== PSMC5 (26S proteasome regulatory subunit 8), Homo sapiens (entries 1 to 278 of 1113) ==

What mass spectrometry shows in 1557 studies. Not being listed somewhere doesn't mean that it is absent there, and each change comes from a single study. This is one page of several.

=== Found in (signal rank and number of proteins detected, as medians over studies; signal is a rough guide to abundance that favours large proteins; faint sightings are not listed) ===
* OCI-Ly1 cells; #220 of 7900 (1 study)
* fibroblasts (Homo sapiens with human cytomegalovirus); #200 of 6600 (1 study)
* mammary epithelial and breast cancer cell lines; #170 of 4300 (1 study)
* luminal progenitor cells; #200 of 5800 (1 study)
* MCF7 and T47D cells; #230 of 7400 (1 study)
* urothelial cells; #240 of 7500 (1 study)
* renal proximal tubular epithelial cells; #240 of 7500 (1 study)
* urothelial cells (Homo sapiens with BK polyomavirus); #250 of 7500 (1 study)
* renal proximal tubular epithelial cells (Homo sapiens with BK polyomavirus); #250 of 7500 (1 study)
* SK-N-SH cells (Homo sapiens with Severe acute respiratory syndrome coronavirus 2); #200 of 4600 (1 study)
* LS180 cells; #300 of 11000 (1 study)
* 1321N1 cells; #310 of 11000 (1 study)
* iPSC-derived neuronal cells; #270 of 7600 (1 study)
* AC16 cells (Homo sapiens with Severe acute respiratory syndrome coronavirus 2); #210 of 4400 (1 study)
* MD55A3 cells; #290 of 7700 (1 study)
* placenta barrier model; #280 of 7000 (1 study)
* trophectoderm-like cells; #330 of 8600 (1 study)
* urothelial tumor cells; #220 of 3700 (1 study)
* MEL202 R625G-DEG cells; #320 of 7900 (1 study)
* K029A cells; #290 of 6600 (1 study)
* Flp-In 293 cells; #320 of 7700 (1 study)
* NCI-H929 cells; #340 of 8500 (1 study)
* HFFF-TERT fibroblasts (Homo sapiens with Human betaherpesvirus 5); #320 of 7000 (2 studies, 240 to 400)
* urothelial tumoroids; #240 of 3800 (1 study)
* SKOV3-IP1 cells; #300 of 6300 (1 study)
* HFFF2 cells (Homo sapiens with Human betaherpesvirus 5); #320 of 6800 (1 study)
* A549-hACE2 cells (Homo sapiens with Severe acute respiratory syndrome coronavirus 2); #320 of 6700 (1 study)
* A549-hACE2 cells; #320 of 6700 (1 study)
* MAST109 cells; #370 of 8700 (1 study)
* SW1990 cells; #340 of 7000 (1 study)
* COR-L24 cells; #370 of 8500 (1 study)
* 1BR3-hTERT cells; #350 of 7400 (1 study)
* HFFF-TERT fibroblasts (Homo sapiens with human cytomegalovirus); #310 of 5800 (1 study)
* LM2 cells; #360 of 7400 (1 study)
* Mast97 cells; #390 of 8700 (1 study)
* DAOY cells; #320 of 5900 (2 studies, 280 to 370)
* cultured cancer cells; #380 of 8300 (1 study)
* lentoid bodies; #390 of 8700 (1 study)
* NCI-H1568 cells; #360 of 7200 (1 study)
* cultured breast cell line; #350 of 6900 (1 study)
* WM239A cells; #360 of 7200 (1 study)
* NALM-6 cells; #390 of 8100 (1 study)
* JJN-3 cells; #400 of 8400 (1 study)
* differentiated neural progenitor cells; #330 of 5900 (1 study)
* GP2d cells; #350 of 6200 (1 study)
* iPSC-derived neural cells; #400 of 8300 (1 study)
* KBM-7 cells; #390 of 7500 (1 study)
* organotypic epidermis; #360 of 6700 (1 study)
* OPM-2 cells; #400 of 8100 (1 study)
* cancer cell lines; #380 of 6900 (2 studies, 170 to 590)
* LS1034 cells; #400 of 7900 (1 study)
* A549 cells (Homo sapiens with Simian adenovirus Y25 with Severe acute respiratory syndrome coronavirus 2); #360 of 6400 (1 study)
* lymphoma cell lines; #440 of 9100 (1 study)
* HK-2 cells (Homo sapiens with Severe acute respiratory syndrome coronavirus 2); #300 of 4300 (1 study)
* OECM-1 cells; #380 of 6700 (1 study)
* KCNR cells; #440 of 8700 (1 study)
* SW480 and SW620 cells; #280 of 3700 (1 study)
* LP-1 cells; #430 of 8100 (1 study)
* internal thoracic artery endothelial cells; #260 of 3000 (1 study)
* TT cells; #430 of 8100 (1 study)
* A549 cells (Homo sapiens with Influenza A virus); #400 of 7100 (4 studies, 290 to 480)
* DKFZ-BT40 cells; #360 of 5600 (1 study)
* RD cells (Homo sapiens with Enterovirus A71); #250 of 2600 (1 study)
* Ewing sarcoma xenograft tumors (Homo sapiens with Mus musculus); #360 of 5600 (1 study)
* HUVEC-CS cells; #380 of 5900 (1 study)
* cortical organoids; #340 of 4800 (5 studies, 230 to 510)
* U2OS cells; #340 of 4800 (20 studies, middle half 310 to 510)
* SNU-C5 cells (Homo sapiens with Escherichia coli); #470 of 9100 (1 study)
* iPSC-derived cardiac cells; #410 of 6800 (1 study)
* THP-1 macrophages (Homo sapiens with Vaccinia virus); #420 of 7200 (1 study)
* stem cell-derived cerebral organoids; #370 of 5600 (1 study)
* HFFF-TERT fibroblasts; #420 of 6900 (2 studies, 360 to 480)
* hESC-derived organoids; #430 of 7200 (1 study)
* MRC-5 cells (Homo sapiens with Simian adenovirus Y25 with Severe acute respiratory syndrome coronavirus 2); #390 of 5900 (1 study)
* HFFF-TERT fibroblasts (Homo sapiens with Vaccinia virus); #420 of 6900 (2 studies, 380 to 470)
* pluripotent stem cells; #380 of 5600 (1 study)
* Ramos cells; #350 of 4500 (5 studies, 340 to 560)
* SK-MEL-147 cells; #460 of 8000 (1 study)
* SH-SY5Y cells; #440 of 7100 (16 studies, middle half 370 to 540)
* osteosarcoma cells; #440 of 7100 (1 study)
* iPSC-derived astrocytes (Homo sapiens with JC polyomavirus); #460 of 7600 (1 study)
* Hs 578T cells; #390 of 5600 (2 studies, 120 to 660)
* T-REx-293 cells; #440 of 7100 (2 studies, 350 to 540)
* SK-OV-3 cells; #310 of 3400 (6 studies, 130 to 1100)
* SW480 cells; #420 of 6500 (9 studies, middle half 340 to 470)
* T2 cells; #360 of 4700 (1 study)
* mammary xenograft tumor (Homo sapiens with Mus musculus); #480 of 8100 (1 study)
* TEX cells; #440 of 6800 (1 study)
* giant cell tumor of bone cells; #450 of 7000 (1 study)
* kidney tubular epithelial cells; #510 of 9200 (1 study)
* HFF-1 cells (Homo sapiens with Human betaherpesvirus 5); #380 of 5100 (1 study)
* olfactory neuroepithelial cells; #290 of 2900 (1 study)
* A549 cells (Homo sapiens with Influenza B virus); #390 of 5300 (1 study)
* HPNE cells; #380 of 4900 (1 study)
* SNU-C5 cells; #480 of 8000 (1 study)
* BLM cells; #480 of 7700 (1 study)
* HAP1 cells; #460 of 7000 (12 studies, middle half 350 to 610)
* cartilage chondrocytes; #300 of 3100 (1 study)
* NT2-D1 cells; #380 of 4800 (1 study)
* SU.86.86 cells; #490 of 7900 (1 study)
* cervical squamous cell carcinoma cells; #440 of 6300 (1 study)
* cancer-associated fibroblasts; #460 of 6700 (2 studies, 250 to 660)
* SNU-423 cells; #450 of 6600 (1 study)
* GAMG cells; #470 of 7000 (2 studies, 370 to 560)
* lymphoblastoid cells; #340 of 3600 (2 studies, 300 to 370)
* HT-1080 cells; #400 of 5000 (5 studies, 330 to 600)
* pancreatic cancer cells; #440 of 6300 (3 studies, 310 to 1100)
* medulloblastoma; #490 of 7700 (2 studies, 460 to 520)
* DKFZ-BT66 cells; #430 of 5700 (1 study)
* telencephalic organoids; #430 of 5900 (1 study)
* iPSC-derived retinal pigment epithelium; #490 of 7600 (1 study)
* BJ fibroblasts; #280 of 2500 (1 study)
* Ewing sarcoma cells; #480 of 7300 (1 study)
* A431 cells; #450 of 6200 (4 studies, 310 to 740)
* EA.hy926 cells; #510 of 7900 (2 studies, 490 to 520)
* skin organoid epidermis; #480 of 7100 (1 study)
* HCCLM3 cells; #440 of 5800 (1 study)
* bone marrow mesenchymal stem cells; #360 of 4000 (3 studies, 340 to 420)
* myospheres; #280 of 2500 (1 study)
* germinal vesicle oocytes; #450 of 6000 (1 study)
* breast cell lines; #280 of 2300 (1 study)
* cerebral organoids; #420 of 5400 (9 studies, middle half 370 to 500)
* embryonic stem cells; #490 of 7100 (6 studies, 310 to 1000)
* HCT116 cells; #420 of 5100 (34 studies, middle half 350 to 580)
* MCF7-TR cells; #330 of 3100 (1 study)
* RKO cells; #430 of 5200 (9 studies, middle half 410 to 480)
* LX-2 cells; #500 of 7300 (2 studies, 290 to 720)
* medulloblastoma tumor; #540 of 8300 (1 study)
* embryoid bodies; #500 of 7200 (1 study)
* H9 embryonic stem cells; #400 of 4600 (1 study)
* DLD-1 cells; #370 of 3800 (9 studies, middle half 340 to 420)
* tumor pericytes; #450 of 5600 (1 study)
* JHOC-5 cells; #490 of 6900 (2 studies, 380 to 610)
* SaOS-2 cells; #500 of 7000 (1 study)
* A673 cells; #460 of 5900 (2 studies, 430 to 490)
* HUVEC; #470 of 6000 (7 studies, 320 to 790)
* JSQ-3 cells; #340 of 3300 (1 study)
* patient-derived tumoroids; #490 of 6600 (1 study)
* HEK293 Flp-In cells; #560 of 8400 (1 study)
* HepAD38 cells; #400 of 4400 (1 study)
* KM12C cells; #500 of 6800 (1 study)
* NCI-H660 cells; #590 of 9500 (1 study)
* HBEC3-KT cells; #420 of 4600 (1 study)
* NCI-H838 cells; #340 of 3100 (1 study)
* dental pulp stem cells; #410 of 4400 (1 study)
* LM3 cells; #450 of 5300 (1 study)
* pericytes; #500 of 6500 (1 study)
* iPSC-derived myoblasts; #470 of 5700 (1 study)
* MIA PaCa-2 cells; #440 of 5100 (13 studies, middle half 430 to 510)
* UM-UC-3 cells; #400 of 4100 (2 studies)
* iPSC-derived endothelial cells; #510 of 6700 (1 study)
* Hep3B2.1-7 cells; #500 of 6600 (1 study)
* colorectal cancer organoids; #420 of 4600 (4 studies, 250 to 730)
* MOLT-4 cells; #460 of 5600 (2 studies, 460 to 470)
* induced pluripotent stem cells; #520 of 7000 (20 studies, middle half 450 to 620)
* LPS141 cells; #510 of 6600 (1 study)
* BJ-5ta cells; #500 of 6400 (1 study)
* 2-cell embryo; #490 of 6100 (1 study)
* PC-3 cells; #480 of 5800 (10 studies, middle half 380 to 570)
* SUM159PT cells; #470 of 5600 (6 studies, 310 to 900)
* neurons; #480 of 5800 (1 study)
* intervertebral disc; #230 of 1400 (1 study)
* ECRF24 cells; #360 of 3300 (1 study)
* OKF6/TERT1 cells; #400 of 4100 (1 study)
* A549 cells; #500 of 6200 (33 studies, middle half 360 to 650)
* A431/CCKBR cells; #380 of 3500 (1 study)
* DU145 cells; #500 of 6200 (2 studies, 470 to 540)
* coronary artery endothelial cells; #400 of 3900 (4 studies, 200 to 900)
* KYSE-270 cells; #580 of 8300 (1 study)
* H226 cells; #360 of 3100 (1 study)
* N/TERT keratinocytes; #440 of 4700 (1 study)
* WM-266-4 cells; #320 of 2500 (1 study)
* A549-ACE2 cells; #490 of 5700 (3 studies, 260 to 860)
* A375 cells; #480 of 5500 (15 studies, middle half 410 to 690)
* Patu-T cells; #340 of 2800 (1 study)
* liver sinusoidal endothelial cells; #540 of 6800 (1 study)
* lung microvascular endothelial cells; #440 of 4600 (1 study)
* A549 cells (Homo sapiens with Severe acute respiratory syndrome coronavirus 2); #420 of 4100 (4 studies, 230 to 500)
* bronchial epithelial cells (Homo sapiens with Severe acute respiratory syndrome coronavirus 2); #480 of 5400 (1 study)
* H4 cells; #470 of 5100 (1 study)
* endothelial cells; #340 of 2700 (2 studies, 260 to 420)
* iPSC-derived dopaminergic neurons; #620 of 8800 (1 study)
* SK-MEL-28 cells; #550 of 7000 (2 studies, 410 to 700)
* naive pluripotent stem cells; #430 of 4300 (1 study)
* ARPE-19 cells; #540 of 6600 (2 studies, 380 to 690)
* HEK293 cells; #490 of 5400 (53 studies, middle half 380 to 670)
* SQ20B cells; #380 of 3200 (1 study)
* SGBS preadipocytes; #340 of 2600 (1 study)
* bronchial epithelial cells (Homo sapiens with Severe acute respiratory syndrome-related coronavirus); #490 of 5400 (1 study)
* HFFF2 cells; #540 of 6700 (1 study)
* NCI-H1650 cells; #390 of 3300 (1 study)
* SCC61 cells; #380 of 3300 (1 study)
* bladder cancer cell lines; #470 of 4900 (1 study)
* VCaP cells; #530 of 6300 (2 studies, 500 to 560)
* neural stem cell spheroids; #350 of 2600 (1 study)
* A549-ACE2 cells (Homo sapiens with Severe acute respiratory syndrome coronavirus 2); #510 of 5700 (3 studies, 260 to 860)
* WaGa cells (Homo sapiens with Merkel cell polyomavirus); #440 of 4200 (1 study)
* enteroids; #540 of 6300 (1 study)
* trophoblast stem cells; #490 of 5200 (2 studies, 370 to 610)
* osteoblasts; #570 of 7100 (1 study)
* fibroblasts (Homo sapiens with Murine respirovirus); #580 of 7300 (1 study)
* limbal epithelial stem cells; #440 of 4100 (1 study)
* A2780 cells; #530 of 6100 (4 studies, 88 to 770)
* OE19 cells; #390 of 3200 (1 study)
* MO3.13 cells; #300 of 2000 (3 studies, 260 to 490)
* iPS cells; #400 of 3400 (5 studies, 360 to 650)
* CD34+ hematopoietic stem/progenitor cells; #570 of 7000 (1 study)
* BT-474 cells; #530 of 5800 (4 studies, 400 to 1200)
* NT2 cells; #540 of 6100 (2 studies, 420 to 660)
* induced neurons; #530 of 5900 (5 studies, 170 to 820)
* mesenchymal stem cells; #480 of 4800 (4 studies, 450 to 730)
* ERα-CALUX cells; #480 of 4700 (1 study)
* SK-MEL-239 cells; #480 of 4700 (1 study)
* OCI-AML5 cells; #540 of 5900 (1 study)
* dermal lymphatic endothelial cells; #480 of 4600 (1 study)
* colon cancer cells; #550 of 6100 (1 study)
* Panc-1 cells; #520 of 5600 (8 studies, middle half 480 to 580)
* NLF cells; #420 of 3600 (1 study)
* SK-N-BE(2) cells (Homo sapiens with Human alphaherpesvirus 3); #520 of 5600 (1 study)
* MDA-MB-468 cells; #530 of 5600 (5 studies, 370 to 850)
* K562 cells; #540 of 5900 (24 studies, middle half 340 to 710)
* oocytes; #310 of 1900 (1 study)
* intestinal epithelial cell monolayers; #520 of 5500 (1 study)
* Caco-2 cells (Homo sapiens with Severe acute respiratory syndrome coronavirus 2); #510 of 5100 (4 studies, 190 to 560)
* Huh1 cells; #550 of 5900 (2 studies, 480 to 610)
* MNT-1 cells; #540 of 5800 (2 studies, 340 to 740)
* ChiPS4 cells; #440 of 3900 (1 study)
* KMS-34 cells; #490 of 4700 (1 study)
* BT-20 cells; #560 of 6000 (2 studies, 500 to 620)
* 2102Ep cells; #410 of 3200 (1 study)
* iPSC-derived podocytes; #420 of 3400 (1 study)
* Huh7 cells (Homo sapiens with MERS coronavirus); #600 of 6900 (1 study)
* neural stem cells; #660 of 8400 (2 studies, 510 to 810)
* gastric cancer cell lines; #630 of 7500 (1 study)
* HEK293T cells; #500 of 4700 (50 studies, middle half 370 to 590)
* neural progenitor cells; #550 of 5700 (5 studies, 360 to 750)
* NCI-H2030 cells; #540 of 5600 (2 studies, 530 to 560)
* epidermis of skin equivalent; #440 of 3700 (1 study)
* Huh7 cells (Homo sapiens with Severe acute respiratory syndrome coronavirus 2); #560 of 5900 (2 studies, 140 to 970)
* hTERT RPE-1 cells; #620 of 7100 (3 studies, 520 to 660)
* EGI-1 cells; #560 of 5800 (1 study)
* H4 neuroglioma cells; #430 of 3500 (1 study)
* A549 cells (Homo sapiens with Human adenovirus C serotype 5); #550 of 5600 (1 study)
* BEAS-2B cells; #520 of 5100 (2 studies, 400 to 650)
* iPSC-derived cardiomyocyte differentiation culture; #480 of 4400 (1 study)
* TIG-3 cells; #600 of 6700 (1 study)
* MRC-5 cells; #440 of 3500 (3 studies, 400 to 460)
* OCI-AML2 cells; #530 of 5200 (2 studies, 280 to 780)
* OVCAR-3 cells; #630 of 7300 (3 studies, 320 to 1100)
* double-positive cells; #560 of 5800 (1 study)
* fibroblasts (Homo sapiens with Human betaherpesvirus 5); #610 of 6900 (1 study)
* HMy2.C1R cells; #650 of 7700 (1 study)
* UPMM3 cells; #420 of 3200 (1 study)
* SK-HEP-1 cells; #450 of 3600 (1 study)
* HLE-B3 cells; #510 of 4600 (1 study)
* LS174T cells; #510 of 4700 (2 studies, 360 to 660)
* U937 cells; #550 of 5400 (6 studies, 240 to 690)
* pericytes (Homo sapiens with Human immunodeficiency virus 1 with Severe acute respiratory syndrome coronavirus 2); #600 of 6500 (1 study)
* HepG2 cells; #570 of 5800 (21 studies, middle half 450 to 910)
* Merkel cell carcinoma xenograft tumor (Homo sapiens with Mus musculus); #770 of 11000 (1 study)
* MKL-1 cells (Homo sapiens with Merkel cell polyomavirus); #470 of 3900 (1 study)
* MM6 cells; #580 of 5900 (1 study)
* dermal microvascular endothelial cells; #610 of 6700 (2 studies, 340 to 890)
* IMR-90 cells; #650 of 7500 (1 study)
* NB1 cells; #680 of 8300 (2 studies, 480 to 890)
* U251 cells; #550 of 5400 (3 studies, 390 to 1000)
* LNCaP cells; #530 of 5000 (8 studies, middle half 460 to 590)
* Jurkat cells; #580 of 5900 (18 studies, middle half 490 to 640)
* HCA2 fibroblasts; #340 of 2000 (1 study)
* choroid plexus organoids; #600 of 6300 (1 study)
* JeKo-1 cells; #560 of 5500 (1 study)
* pancreatic duct-like organoids; #540 of 5200 (2 studies, 520 to 570)
* bone marrow stromal stem cells; #460 of 3700 (1 study)
* A-498 cells; #550 of 5300 (2 studies, 450 to 660)
* ACHN cells; #440 of 3400 (1 study)
* C-28/I2 cells; #470 of 3800 (1 study)
* Expi293F cells; #440 of 3400 (1 study)
* THP-1 cells (Homo sapiens with Semliki Forest virus); #540 of 4900 (1 study)